OPG122, mRNA-decapping protein OPG122, Vaccinia virus

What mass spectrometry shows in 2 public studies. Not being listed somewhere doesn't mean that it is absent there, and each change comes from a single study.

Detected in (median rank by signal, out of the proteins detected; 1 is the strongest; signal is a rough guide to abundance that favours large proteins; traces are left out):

• HFFF-TERT fibroblasts (Homo sapiens with Vaccinia virus)	no. 4600 of 7200 (1 study)

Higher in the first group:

• vvDD-IL15 vaccinia virus infection vs mock [human PANC-1 pancreatic carcinoma cells]: 5.6x (n=4)
• vvDD-IL2 vaccinia virus infection vs mock [human PANC-1 pancreatic carcinoma cells]: 4.9x (n=4)